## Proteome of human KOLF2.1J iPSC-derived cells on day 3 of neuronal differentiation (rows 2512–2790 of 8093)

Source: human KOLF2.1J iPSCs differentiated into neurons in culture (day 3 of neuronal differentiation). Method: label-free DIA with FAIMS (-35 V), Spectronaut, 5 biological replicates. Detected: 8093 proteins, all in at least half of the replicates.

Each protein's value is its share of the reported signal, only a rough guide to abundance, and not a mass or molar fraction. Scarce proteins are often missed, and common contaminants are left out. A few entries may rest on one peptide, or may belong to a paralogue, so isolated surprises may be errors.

| rank | symbol | name | amount (ppm) | found in |
| --- | --- | --- | --- | --- |
| 2512 | SMNDC1 | Survival of motor neuron-related-splicing factor 30 | 56 | 5/5 |
| 2513 | C3orf38 | Uncharacterized protein C3orf38 | 56 | 5/5 |
| 2514 | XPO4 | Exportin-4 | 56 | 5/5 |
| 2515 | ISG20L2 | Interferon-stimulated 20 kDa exonuclease-like 2 | 56 | 5/5 |
| 2516 | VKORC1L1 | Vitamin K epoxide reductase complex subunit 1-like protein 1 | 56 | 5/5 |
| 2517 | ARVCF | Splicing regulator ARVCF | 56 | 5/5 |
| 2518 | TRMT1L | tRNA (guanine(27)-N(2))-dimethyltransferase | 55 | 5/5 |
| 2519 | CHMP2A | Charged multivesicular body protein 2a | 55 | 5/5 |
| 2520 | FAM162A | Protein FAM162A | 55 | 5/5 |
| 2521 | PTBP3 | Polypyrimidine tract-binding protein 3 | 55 | 5/5 |
| 2522 | ANXA7 | Annexin A7 | 55 | 5/5 |
| 2523 | DIRAS1 | GTP-binding protein Di-Ras1 | 55 | 5/5 |
| 2524 | PIAS4 | E3 SUMO-protein ligase PIAS4 | 55 | 5/5 |
| 2525 | LPGAT1 | Acyl-CoA:lysophosphatidylglycerol acyltransferase 1 | 55 | 5/5 |
| 2526 | NAXE | NAD(P)H-hydrate epimerase | 55 | 5/5 |
| 2527 | FKBP9 | Peptidyl-prolyl cis-trans isomerase FKBP9 | 55 | 5/5 |
| 2528 | NELFB | Negative elongation factor B | 55 | 5/5 |
| 2529 | MAP2K1 | Dual specificity mitogen-activated protein kinase kinase 1 | 55 | 5/5 |
| 2530 | YTHDF1 | YTH domain-containing family protein 1 | 55 | 5/5 |
| 2531 | RIOK2 | Serine/threonine-protein kinase RIO2 | 55 | 5/5 |
| 2532 | PAK1IP1 | p21-activated protein kinase-interacting protein 1 | 55 | 5/5 |
| 2533 | CYTH2 | Cytohesin-2 | 55 | 5/5 |
| 2534 | GNL2 | Nucleolar GTP-binding protein 2 | 55 | 5/5 |
| 2535 | FNDC3A | Fibronectin type-III domain-containing protein 3A | 55 | 5/5 |
| 2536 | COQ8A | Atypical kinase COQ8A, mitochondrial | 55 | 5/5 |
| 2537 | HLA-A | HLA class I histocompatibility antigen, A alpha chain | 55 | 5/5 |
| 2538 | DIAPH1 | Protein diaphanous homolog 1 | 55 | 5/5 |
| 2539 | HDGFL3 | Hepatoma-derived growth factor-related protein 3 | 55 | 5/5 |
| 2540 | FBXL18 | F-box/LRR-repeat protein 18 | 55 | 5/5 |
| 2541 | BRIX1 | Ribosome biogenesis protein BRX1 homolog | 55 | 5/5 |
| 2542 | SEC16A | Protein transport protein Sec16A | 55 | 5/5 |
| 2543 | NOC3L | Nucleolar complex protein 3 homolog | 55 | 5/5 |
| 2544 | SNX30 | Sorting nexin-30 | 55 | 5/5 |
| 2545 | PTPN9 | Tyrosine-protein phosphatase non-receptor type 9 | 55 | 5/5 |
| 2546 | TRMT112 | Multifunctional methyltransferase subunit TRM112-like protein | 54 | 5/5 |
| 2547 | MYL6 | Myosin light polypeptide 6 | 54 | 5/5 |
| 2548 | SPATS2 | Spermatogenesis-associated serine-rich protein 2 | 54 | 5/5 |
| 2549 | NUP62 | Nuclear pore glycoprotein p62 | 54 | 5/5 |
| 2550 | HAUS5 | HAUS augmin-like complex subunit 5 | 54 | 5/5 |
| 2551 | ARHGEF18 | Rho guanine nucleotide exchange factor 18 | 54 | 5/5 |
| 2552 | CHD1 | Chromodomain-helicase-DNA-binding protein 1 | 54 | 5/5 |
| 2553 | ROCK2 | Rho-associated protein kinase 2 | 54 | 5/5 |
| 2554 | AGPAT4 | 1-acyl-sn-glycerol-3-phosphate acyltransferase delta | 54 | 5/5 |
| 2555 | FAM110A | Protein FAM110A | 54 | 5/5 |
| 2556 | CAPN2 | Calpain-2 catalytic subunit | 54 | 5/5 |
| 2557 | SRRM1 | Serine/arginine repetitive matrix protein 1 | 54 | 5/5 |
| 2558 | UBR5 | E3 ubiquitin-protein ligase UBR5 | 54 | 5/5 |
| 2559 | TRIM3 | Tripartite motif-containing protein 3 | 54 | 5/5 |
| 2560 | C9orf78 | Splicing factor C9orf78 | 54 | 5/5 |
| 2561 | SCD | Stearoyl-CoA desaturase | 54 | 5/5 |
| 2562 | MGST2 | Microsomal glutathione S-transferase 2 | 54 | 5/5 |
| 2563 | CNTNAP2 | Contactin-associated protein-like 2 | 54 | 5/5 |
| 2564 | TRNT1 | CCA tRNA nucleotidyltransferase 1, mitochondrial | 54 | 5/5 |
| 2565 | CDC40 | Pre-mRNA-processing factor 17 | 54 | 5/5 |
| 2566 | PHC2 | Polyhomeotic-like protein 2 | 54 | 5/5 |
| 2567 | WASHC5 | WASH complex subunit 5 | 54 | 5/5 |
| 2568 | FLVCR1 | Choline/ethanolamine transporter FLVCR1 | 54 | 5/5 |
| 2569 | VBP1 | Prefoldin subunit 3 | 54 | 5/5 |
| 2570 | NOPCHAP1 | NOP protein chaperone 1 | 54 | 5/5 |
| 2571 | ATP6AP2 | Renin receptor | 54 | 5/5 |
| 2572 | P4HA2 | Prolyl 4-hydroxylase subunit alpha-2 | 54 | 5/5 |
| 2573 | MTCL2 | Microtubule cross-linking factor 2 | 54 | 5/5 |
| 2574 | IPO8 | Importin-8 | 54 | 5/5 |
| 2575 | BAG5 | BAG family molecular chaperone regulator 5 | 54 | 5/5 |
| 2576 | NOP10 | H/ACA ribonucleoprotein complex subunit 3 | 54 | 5/5 |
| 2577 | PPIP5K2 | Inositol hexakisphosphate and diphosphoinositol-pentakisphosphate kinase 2 | 54 | 5/5 |
| 2578 | ATP5MJ | ATP synthase F(0) complex subunit j, mitochondrial | 54 | 5/5 |
| 2579 | MPZL1 | Myelin protein zero-like protein 1 | 54 | 5/5 |
| 2580 | PPP4R3A | Serine/threonine-protein phosphatase 4 regulatory subunit 3A | 53 | 5/5 |
| 2581 | KIF15 | Kinesin-like protein KIF15 | 53 | 5/5 |
| 2582 | DHX37 | Probable ATP-dependent RNA helicase DHX37 | 53 | 5/5 |
| 2583 | USP19 | Ubiquitin carboxyl-terminal hydrolase 19 | 53 | 5/5 |
| 2584 | POLR2H | DNA-directed RNA polymerases I, II, and III subunit RPABC3 | 53 | 5/5 |
| 2585 | CSTF2 | Cleavage stimulation factor subunit 2 | 53 | 5/5 |
| 2586 | PSME2 | Proteasome activator complex subunit 2 | 53 | 5/5 |
| 2587 | UHRF2 | E3 ubiquitin-protein ligase UHRF2 | 53 | 5/5 |
| 2588 | PLCD1 | 1-phosphatidylinositol 4,5-bisphosphate phosphodiesterase delta-1 | 53 | 5/5 |
| 2589 | GLUL | Glutamine synthetase | 53 | 5/5 |
| 2590 | CTSB | Cathepsin B | 53 | 5/5 |
| 2591 | GMPR2 | GMP reductase 2 | 53 | 5/5 |
| 2592 | SAFB | Scaffold attachment factor B1 | 53 | 5/5 |
| 2593 | EEF1A2 | Elongation factor 1-alpha 2 | 53 | 5/5 |
| 2594 | LPP | Lipoma-preferred partner | 53 | 5/5 |
| 2595 | TTC7B | Tetratricopeptide repeat protein 7B | 53 | 5/5 |
| 2596 | LSM14A | Protein LSM14 homolog A | 53 | 5/5 |
| 2597 | GABARAPL2 | Gamma-aminobutyric acid receptor-associated protein-like 2 | 53 | 5/5 |
| 2598 | BIN1 | Myc box-dependent-interacting protein 1 | 53 | 5/5 |
| 2599 | PSME1 | Proteasome activator complex subunit 1 | 53 | 5/5 |
| 2600 | KRI1 | Protein KRI1 homolog | 53 | 5/5 |
| 2601 | EFNB1 | Ephrin-B1 | 53 | 5/5 |
| 2602 | ELOB | Elongin-B | 53 | 4/5 |
| 2603 | PDE10A | cAMP and cAMP-inhibited cGMP 3',5'-cyclic phosphodiesterase 10A | 53 | 4/5 |
| 2604 | SMG9 | Nonsense-mediated mRNA decay factor SMG9 | 53 | 5/5 |
| 2605 | NDUFA6 | NADH dehydrogenase [ubiquinone] 1 alpha subcomplex subunit 6 | 53 | 5/5 |
| 2606 | PRKAR2B | cAMP-dependent protein kinase type II-beta regulatory subunit | 52 | 5/5 |
| 2607 | SALL1 | Sal-like protein 1 | 52 | 5/5 |
| 2608 | MEAF6 | Chromatin modification-related protein MEAF6 | 52 | 5/5 |
| 2609 | HADH | Hydroxyacyl-coenzyme A dehydrogenase, mitochondrial | 52 | 5/5 |
| 2610 | ELP5 | Elongator complex protein 5 | 52 | 5/5 |
| 2611 | GCFC2 | Intron Large complex component GCFC2 | 52 | 5/5 |
| 2612 | PANK2 | Pantothenate kinase 2, mitochondrial | 52 | 5/5 |
| 2613 | SBF1 | Myotubularin-related protein 5 | 52 | 5/5 |
| 2614 | PYGL | Glycogen phosphorylase, liver form | 52 | 5/5 |
| 2615 | GGA1 | ADP-ribosylation factor-binding protein GGA1 | 52 | 5/5 |
| 2616 | IDH3B | Isocitrate dehydrogenase [NAD] subunit beta, mitochondrial | 52 | 5/5 |
| 2617 | LMAN2L | VIP36-like protein | 52 | 5/5 |
| 2618 | FAM120B | Constitutive coactivator of peroxisome proliferator-activated receptor gamma | 52 | 5/5 |
| 2619 | GATAD1 | GATA zinc finger domain-containing protein 1 | 52 | 5/5 |
| 2620 | TRMT61A | tRNA (adenine(58)-N(1))-methyltransferase catalytic subunit TRMT61A | 52 | 5/5 |
| 2621 | DUS3L | tRNA-dihydrouridine(47) synthase [NAD(P)(+)]-like | 52 | 5/5 |
| 2622 | NUDCD3 | NudC domain-containing protein 3 | 52 | 5/5 |
| 2623 | COPE | Coatomer subunit epsilon | 52 | 5/5 |
| 2624 | NCK1 | SH2/SH3 adapter protein NCK1 | 52 | 5/5 |
| 2625 | RPP40 | Ribonuclease P protein subunit p40 | 52 | 5/5 |
| 2626 | AP1S1 | AP-1 complex subunit sigma-1A | 52 | 5/5 |
| 2627 | ELMO2 | Engulfment and cell motility protein 2 | 52 | 5/5 |
| 2628 | EPHA4 | Ephrin type-A receptor 4 | 52 | 5/5 |
| 2629 | VPS26C | Vacuolar protein sorting-associated protein 26C | 52 | 5/5 |
| 2630 | SLC25A11 | Mitochondrial 2-oxoglutarate/malate carrier protein | 52 | 5/5 |
| 2631 | FABP5 | Fatty acid-binding protein 5 | 52 | 5/5 |
| 2632 | RAB39A | Ras-related protein Rab-39A | 52 | 5/5 |
| 2633 | MRGBP | MRG/MORF4L-binding protein | 52 | 5/5 |
| 2634 | ALG2 | Alpha-1,3/1,6-mannosyltransferase ALG2 | 52 | 5/5 |
| 2635 | SPATS2L | SPATS2-like protein | 52 | 5/5 |
| 2636 | TRAPPC8 | Trafficking protein particle complex subunit 8 | 52 | 5/5 |
| 2637 | VAMP2 | Vesicle-associated membrane protein 2 | 52 | 5/5 |
| 2638 | ANKLE2 | Ankyrin repeat and LEM domain-containing protein 2 | 52 | 5/5 |
| 2639 | PCMT1 | Protein-L-isoaspartate(D-aspartate) O-methyltransferase | 52 | 5/5 |
| 2640 | ORC5 | Origin recognition complex subunit 5 | 52 | 5/5 |
| 2641 | UBR7 | Putative E3 ubiquitin-protein ligase UBR7 | 52 | 5/5 |
| 2642 | NDUFS5 | NADH dehydrogenase [ubiquinone] iron-sulfur protein 5 | 52 | 5/5 |
| 2643 | UBR1 | E3 ubiquitin-protein ligase UBR1 | 51 | 5/5 |
| 2644 | PPP1R12A | Protein phosphatase 1 regulatory subunit 12A | 51 | 5/5 |
| 2645 | MRPS6 | Small ribosomal subunit protein bS6m | 51 | 5/5 |
| 2646 | RAB9B | Ras-related protein Rab-9B | 51 | 5/5 |
| 2647 | ARMT1 | Damage-control phosphatase ARMT1 | 51 | 5/5 |
| 2648 | INTS5 | Integrator complex subunit 5 | 51 | 5/5 |
| 2649 | TRAPPC2/TRAPPC2B | Trafficking protein particle complex subunit 2 | 51 | 5/5 |
| 2650 | SMC5 | Structural maintenance of chromosomes protein 5 | 51 | 5/5 |
| 2651 | MAPK8 | Mitogen-activated protein kinase 8 | 51 | 5/5 |
| 2652 | PTDSS1 | Phosphatidylserine synthase 1 | 51 | 5/5 |
| 2653 | NDRG3 | Protein NDRG3 | 51 | 5/5 |
| 2654 | GFUS | GDP-L-fucose synthase | 51 | 5/5 |
| 2655 | TBC1D4 | TBC1 domain family member 4 | 51 | 5/5 |
| 2656 | DLGAP4 | Disks large-associated protein 4 | 51 | 5/5 |
| 2657 | GALNT7 | N-acetylgalactosaminyltransferase 7 | 51 | 5/5 |
| 2658 | MARCHF5 | E3 ubiquitin-protein ligase MARCHF5 | 51 | 5/5 |
| 2659 | CNRIP1 | CB1 cannabinoid receptor-interacting protein 1 | 51 | 5/5 |
| 2660 | UTP4 | U3 small nucleolar RNA-associated protein 4 homolog | 51 | 5/5 |
| 2661 | PWWP3A | PWWP domain-containing DNA repair factor 3A | 51 | 5/5 |
| 2662 | SLC16A2 | Monocarboxylate transporter 8 | 51 | 5/5 |
| 2663 | MVP | Major vault protein | 51 | 5/5 |
| 2664 | KDM4B | Lysine-specific demethylase 4B | 51 | 5/5 |
| 2665 | MRPL58 | Large ribosomal subunit protein mL62 | 51 | 5/5 |
| 2666 | LIMS1 | LIM and senescent cell antigen-like-containing domain protein 1 | 51 | 5/5 |
| 2667 | UFSP2 | Ufm1-specific protease 2 | 51 | 5/5 |
| 2668 | RNASEH2C | Ribonuclease H2 subunit C | 51 | 5/5 |
| 2669 | B3GAT3 | Galactosylgalactosylxylosylprotein 3-beta-glucuronosyltransferase 3 | 51 | 5/5 |
| 2670 | ADO | 2-aminoethanethiol dioxygenase | 51 | 5/5 |
| 2671 | PEPD | Xaa-Pro dipeptidase | 51 | 5/5 |
| 2672 | DMAP1 | DNA methyltransferase 1-associated protein 1 | 51 | 5/5 |
| 2673 | CCDC71L | Coiled-coil domain-containing protein 71L | 50 | 5/5 |
| 2674 | DHX8 | ATP-dependent RNA helicase DHX8 | 50 | 5/5 |
| 2675 | UQCR10 | Cytochrome b-c1 complex subunit 9 | 50 | 5/5 |
| 2676 | DDR1 | Epithelial discoidin domain-containing receptor 1 | 50 | 5/5 |
| 2677 | PARG | Poly(ADP-ribose) glycohydrolase | 50 | 5/5 |
| 2678 | CEMIP2 | Cell surface hyaluronidase CEMIP2 | 50 | 5/5 |
| 2679 | TLE3 | TLE family member 3, transcriptional corepressor | 50 | 5/5 |
| 2680 | FAM171A1 | Protein FAM171A1 | 50 | 5/5 |
| 2681 | PRKACA | cAMP-dependent protein kinase catalytic subunit alpha | 50 | 5/5 |
| 2682 | PMM2 | Phosphomannomutase 2 | 50 | 5/5 |
| 2683 | ERMP1 | Endoplasmic reticulum metallopeptidase 1 | 50 | 5/5 |
| 2684 | PPP3CA | Protein phosphatase 3 catalytic subunit alpha | 50 | 5/5 |
| 2685 | ARMCX3 | Armadillo repeat-containing X-linked protein 3 | 50 | 5/5 |
| 2686 | EDIL3 | EGF-like repeat and discoidin I-like domain-containing protein 3 | 50 | 5/5 |
| 2687 | TMEM14C | Transmembrane protein 14C | 50 | 5/5 |
| 2688 | RHEB | GTP-binding protein Rheb | 50 | 5/5 |
| 2689 | LLPH | Protein LLP homolog | 50 | 5/5 |
| 2690 | PPWD1 | Peptidylprolyl isomerase domain and WD repeat-containing protein 1 | 50 | 5/5 |
| 2691 | MAP2K2 | Dual specificity mitogen-activated protein kinase kinase 2 | 50 | 5/5 |
| 2692 | CDK5RAP3 | CDK5 regulatory subunit-associated protein 3 | 50 | 5/5 |
| 2693 | EXT2 | Exostosin-2 | 50 | 5/5 |
| 2694 | NAA30 | N-alpha-acetyltransferase 30 | 50 | 5/5 |
| 2695 | ABHD11 | sn-1-specific diacylglycerol lipase ABHD11 | 50 | 5/5 |
| 2696 | CLUH | Clustered mitochondria protein homolog | 50 | 5/5 |
| 2697 | TMEM230 | Transmembrane protein 230 | 50 | 5/5 |
| 2698 | PGP | Glycerol-3-phosphate phosphatase | 50 | 5/5 |
| 2699 | UFM1 | Ubiquitin-fold modifier 1 | 50 | 5/5 |
| 2700 | ISY1 | Pre-mRNA-splicing factor ISY1 homolog | 50 | 5/5 |
| 2701 | GAN | Gigaxonin | 50 | 5/5 |
| 2702 | MAP2K4 | Dual specificity mitogen-activated protein kinase kinase 4 | 50 | 5/5 |
| 2703 | MED24 | Mediator of RNA polymerase II transcription subunit 24 | 50 | 5/5 |
| 2704 | TARBP2 | RISC-loading complex subunit TARBP2 | 50 | 5/5 |
| 2705 | LZIC | Protein LZIC | 50 | 5/5 |
| 2706 | SBDS | Ribosome maturation protein SBDS | 50 | 5/5 |
| 2707 | SMG8 | Nonsense-mediated mRNA decay factor SMG8 | 49 | 5/5 |
| 2708 | MAPK3 | Mitogen-activated protein kinase 3 | 49 | 5/5 |
| 2709 | NUDT16 | U8 snoRNA-decapping enzyme | 49 | 5/5 |
| 2710 | EIF4G3 | Eukaryotic translation initiation factor 4 gamma 3 | 49 | 5/5 |
| 2711 | WASHC1/WASH3P/WASH2P | WASH complex subunit 1 | 49 | 5/5 |
| 2712 | MARK2 | Serine/threonine-protein kinase MARK2 | 49 | 5/5 |
| 2713 | PFKFB3 | 6-phosphofructo-2-kinase/fructose-2,6-bisphosphatase 3 | 49 | 5/5 |
| 2714 | SNX17 | Sorting nexin-17 | 49 | 5/5 |
| 2715 | GFM2 | Ribosome-releasing factor 2, mitochondrial | 49 | 5/5 |
| 2716 | MPHOSPH10 | U3 small nucleolar ribonucleoprotein protein MPP10 | 49 | 5/5 |
| 2717 | PDLIM5 | PDZ and LIM domain protein 5 | 49 | 5/5 |
| 2718 | ANKRD17 | Ankyrin repeat domain-containing protein 17 | 49 | 5/5 |
| 2719 | KRTCAP2 | Dolichyl-diphosphooligosaccharide--protein glycosyltransferase subunit KCP2 | 49 | 5/5 |
| 2720 | IQSEC1 | IQ motif and SEC7 domain-containing protein 1 | 49 | 5/5 |
| 2721 | MARK3 | MAP/microtubule affinity-regulating kinase 3 | 49 | 5/5 |
| 2722 | PRKCSH | Glucosidase 2 subunit beta | 49 | 5/5 |
| 2723 | APPL2 | DCC-interacting protein 13-beta | 49 | 5/5 |
| 2724 | ATP6AP1 | V-type proton ATPase subunit S1 | 49 | 5/5 |
| 2725 | FAM3C | Protein FAM3C | 49 | 5/5 |
| 2726 | NFYC | Nuclear transcription factor Y subunit gamma | 49 | 5/5 |
| 2727 | RABAC1 | Prenylated Rab acceptor protein 1 | 49 | 5/5 |
| 2728 | CCDC50 | Coiled-coil domain-containing protein 50 | 49 | 5/5 |
| 2729 | CRTC1 | CREB-regulated transcription coactivator 1 | 49 | 5/5 |
| 2730 | ARIH1 | E3 ubiquitin-protein ligase ARIH1 | 49 | 5/5 |
| 2731 | MRPS18B | Small ribosomal subunit protein mS40 | 49 | 5/5 |
| 2732 | KNOP1 | Lysine-rich nucleolar protein 1 | 49 | 5/5 |
| 2733 | KRT19 | Keratin, type I cytoskeletal 19 | 49 | 5/5 |
| 2734 | TTI1 | TELO2-interacting protein 1 homolog | 49 | 5/5 |
| 2735 | RNGTT | mRNA-capping enzyme | 49 | 5/5 |
| 2736 | PHYHIP | Phytanoyl-CoA hydroxylase-interacting protein | 49 | 5/5 |
| 2737 | RPP30 | Ribonuclease P protein subunit p30 | 49 | 5/5 |
| 2738 | C8orf82 | UPF0598 protein C8orf82 | 49 | 5/5 |
| 2739 | RFX3 | Transcription factor RFX3 | 49 | 5/5 |
| 2740 | PATZ1 | POZ-, AT hook-, and zinc finger-containing protein 1 | 49 | 5/5 |
| 2741 | GPX4 | Phospholipid hydroperoxide glutathione peroxidase GPX4 | 49 | 5/5 |
| 2742 | PHF8 | Histone lysine demethylase PHF8 | 49 | 5/5 |
| 2743 | HEATR3 | HEAT repeat-containing protein 3 | 49 | 5/5 |
| 2744 | PTPMT1 | Phosphatidylglycerophosphatase and protein-tyrosine phosphatase 1 | 49 | 5/5 |
| 2745 | ACBD6 | Acyl-CoA-binding domain-containing protein 6 | 49 | 5/5 |
| 2746 | NSD2 | Histone-lysine N-methyltransferase NSD2 | 49 | 5/5 |
| 2747 | NCOA2 | Nuclear receptor coactivator 2 | 49 | 5/5 |
| 2748 | KDM5B | Lysine-specific demethylase 5B | 49 | 5/5 |
| 2749 | NCOR2 | Nuclear receptor corepressor 2 | 49 | 5/5 |
| 2750 | CHD8 | Chromodomain-helicase-DNA-binding protein 8 | 48 | 5/5 |
| 2751 | SLC30A9 | Proton-coupled zinc antiporter SLC30A9, mitochondrial | 48 | 5/5 |
| 2752 | CPS1 | Carbamoyl-phosphate synthase [ammonia], mitochondrial | 48 | 5/5 |
| 2753 | STXBP2 | Syntaxin-binding protein 2 | 48 | 5/5 |
| 2754 | RIOX1 | Ribosomal oxygenase 1 | 48 | 5/5 |
| 2755 | CDC16 | Cell division cycle protein 16 homolog | 48 | 5/5 |
| 2756 | NIN | Ninein | 48 | 5/5 |
| 2757 | PRDM2 | PR domain zinc finger protein 2 | 48 | 5/5 |
| 2758 | HMGCL | Hydroxymethylglutaryl-CoA lyase, mitochondrial | 48 | 5/5 |
| 2759 | APOO | MICOS complex subunit MIC26 | 48 | 5/5 |
| 2760 | ACADSB | Short/branched chain specific acyl-CoA dehydrogenase, mitochondrial | 48 | 5/5 |
| 2761 | AGO2 | Protein argonaute-2 | 48 | 5/5 |
| 2762 | MAN2C1 | Alpha-mannosidase 2C1 | 48 | 5/5 |
| 2763 | FAM234A | Protein FAM234A | 48 | 5/5 |
| 2764 | ASF1B | Histone chaperone ASF1B | 48 | 5/5 |
| 2765 | CMAS | N-acylneuraminate cytidylyltransferase | 48 | 5/5 |
| 2766 | GALNT2 | Polypeptide N-acetylgalactosaminyltransferase 2 | 48 | 5/5 |
| 2767 | GPKOW | G-patch domain and KOW motifs-containing protein | 48 | 5/5 |
| 2768 | IFT27 | Intraflagellar transport protein 27 homolog | 48 | 5/5 |
| 2769 | EPDR1 | Mammalian ependymin-related protein 1 | 48 | 5/5 |
| 2770 | IKBIP | Inhibitor of nuclear factor kappa-B kinase-interacting protein | 48 | 5/5 |
| 2771 | MGAT1 | Alpha-1,3-mannosyl-glycoprotein 2-beta-N-acetylglucosaminyltransferase | 48 | 5/5 |
| 2772 | ATP6V1C1 | V-type proton ATPase subunit C 1 | 48 | 5/5 |
| 2773 | GTF2E2 | Transcription initiation factor IIE subunit beta | 48 | 5/5 |
| 2774 | CECR2 | Chromatin remodeling regulator CECR2 | 48 | 5/5 |
| 2775 | CAB39 | Calcium-binding protein 39 | 48 | 5/5 |
| 2776 | MED12 | Mediator of RNA polymerase II transcription subunit 12 | 48 | 5/5 |
| 2777 | ACP2 | Lysosomal acid phosphatase | 48 | 5/5 |
| 2778 | ENY2 | Transcription and mRNA export factor ENY2 | 48 | 5/5 |
| 2779 | ADPRS | ADP-ribosylhydrolase ARH3 | 48 | 5/5 |
| 2780 | CRIM1 | Cysteine-rich motor neuron 1 protein | 48 | 5/5 |
| 2781 | MTRF1 | Peptide chain release factor 1, mitochondrial | 48 | 5/5 |
| 2782 | SCAF8 | SR-related and CTD-associated factor 8 | 48 | 5/5 |
| 2783 | HMOX2 | Heme oxygenase 2 | 48 | 5/5 |
| 2784 | GREB1L | GREB1-like protein | 48 | 5/5 |
| 2785 | UCK2 | Uridine-cytidine kinase 2 | 48 | 5/5 |
| 2786 | GSTM2 | Glutathione S-transferase Mu 2 | 48 | 5/5 |
| 2787 | CCDC137 | Coiled-coil domain-containing protein 137 | 48 | 5/5 |
| 2788 | EIF5A | Eukaryotic translation initiation factor 5A-1 | 48 | 5/5 |
| 2789 | ECI2 | Enoyl-CoA delta isomerase 2 | 48 | 5/5 |
| 2790 | RIOX2 | Ribosomal oxygenase 2 | 48 | 5/5 |